**INO80D INO80 complex subunit D, Homo sapiens [Q53TQ3]**

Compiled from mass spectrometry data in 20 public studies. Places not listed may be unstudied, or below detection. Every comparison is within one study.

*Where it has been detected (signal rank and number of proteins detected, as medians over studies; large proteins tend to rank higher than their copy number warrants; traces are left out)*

- HFF-1 cells (Homo sapiens with Monkeypox virus): no. 630 of 3000 (1 study)
- germinal vesicle oocytes: no. 2500 of 6000 (1 study)
- Huh7 cells: no. 4500 of 9800 (3 studies, 3900 to 4600)
- 1321N1 cells: no. 5300 of 11000 (1 study)
- KBM-7 cells: no. 4500 of 7500 (1 study)
- LS180 cells: no. 5400 of 11000 (1 study)
- SK-MEL-28 cells: no. 5600 of 11000 (1 study)
- NCI-H929 cells: no. 5600 of 8500 (1 study)
- HEK293 cells: no. 6100 of 9300 (2 studies, 4700 to 7600)
- JJN-3 cells: no. 5900 of 8400 (1 study)
- D283 Med cells: no. 6500 of 9600 (1 study)
- MDA-MB-468 cells: no. 7200 of 11000 (1 study)

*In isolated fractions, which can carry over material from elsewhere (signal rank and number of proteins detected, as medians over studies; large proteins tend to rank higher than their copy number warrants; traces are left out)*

- MCF-12F cells, mitochondria: no. 560 of 2100 (1 study)

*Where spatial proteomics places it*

- nucleus: NCI-H1568 cells, NCI-H2009 cells, NCI-H727 cells

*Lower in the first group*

- day 3 of neuronal differentiation vs undifferentiated iPSCs — human KOLF2.1J iPSCs differentiated into neurons in culture — 2-fold (n=5)
- day 7 of neuronal differentiation vs undifferentiated iPSCs — human KOLF2.1J iPSCs differentiated into neurons in culture — 2.3-fold (n=5)
- day 10 of neuronal differentiation vs undifferentiated iPSCs — human KOLF2.1J iPSCs differentiated into neurons in culture — 2.7-fold (n=5)
- day 14 of neuronal differentiation vs undifferentiated iPSCs — human KOLF2.1J iPSCs differentiated into neurons in culture — 3.2-fold (n=5)
- day 21 of neuronal differentiation vs undifferentiated iPSCs — human KOLF2.1J iPSCs differentiated into neurons in culture — 3.6-fold (n=5)
- WEHI-092 (6 h) vs DMSO — human MDA-MB-231 breast cancer cells — quantified only in control 6 h (n=5)
- KANSL2 overexpression vs empty-vector control — human NCI-H929 multiple myeloma cells — 1.7-fold (n=4)
- H2O2 (60 min) vs untreated — chromatin fraction of human U2OS cells — 2-fold (n=4)

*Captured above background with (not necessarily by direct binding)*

- unmodified AMANZI A RNA pull-down vs sense control RNA pull-down — RNA pull-downs from nuclear extract of human cultured cells — 2.1-fold (n=3)
- CXXC1 pull-down vs IgG control — anti-IgG, anti-CXXC1 and anti-SETD1 immunoprecipitations from human multiple myeloma cells — quantified only in CXXC1 IP (n=4)

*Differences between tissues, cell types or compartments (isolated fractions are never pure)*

- nucleus vs cytosol, resting cells — Homo sapiens CD4+ T cells — 6.5-fold higher (n=3)

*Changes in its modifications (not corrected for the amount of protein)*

- K539 acetylation (Q53TQ3): KANSL2 overexpression vs empty-vector control — human NCI-H929 multiple myeloma cells — 2.1-fold lower (n=4)
- S232 phosphorylation (Q53TQ3): 10% serum (10 min) vs untreated — human cardiac myocytes (HCM) in culture — 4.4-fold lower (n=4)
- S232 phosphorylation (Q53TQ3): 10% serum (10 min) vs untreated — human HaCaT cells — 3-fold lower (n=4)
- S232 phosphorylation (Q53TQ3): 10% serum (10 min) vs untreated — human ML-1 cells — 2-fold lower (n=4)
- S232 phosphorylation (Q53TQ3): 10 µM L41 (72 h) vs untreated — human U251 glioblastoma cells — 1.7-fold higher (n=4)
- S359 phosphorylation (Q53TQ3): 4 days vs 0 min of differentiation — human pluripotent stem cells differentiating into cerebral organoids — 1.4-fold lower (n=4)
- S359 phosphorylation (Q53TQ3): 8 days vs 0 min of differentiation — human pluripotent stem cells differentiating into cerebral organoids — 1.5-fold lower (n=4)
- T746 phosphorylation (Q53TQ3): 10% serum (10 min) vs untreated — human DLD-1 cells — 27-fold higher (n=4)